BP0878 Phospholipase A1, Bordetella pertussis

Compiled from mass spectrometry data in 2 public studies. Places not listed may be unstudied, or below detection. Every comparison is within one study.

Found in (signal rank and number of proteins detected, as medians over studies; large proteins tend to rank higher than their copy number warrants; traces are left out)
cultured cells — rank 1500 of 2300 (1 study)

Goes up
50 mM MgSO4 modulating conditions vs non-modulating conditions, in wild type [Bordetella pertussis Tohama I cells grown in Stainer-Scholte medium]: 2.3-fold (n=5)

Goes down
hfq deletion vs wild type, both in iron-replete medium [Bordetella pertussis Tohama I cultured in Steiner-Scholte medium]: quantified only in WT iron-replete (n=4)
iron-depleted vs iron-replete medium, wild type [Bordetella pertussis Tohama I cultured in Steiner-Scholte medium]: quantified only in WT iron-replete (n=4)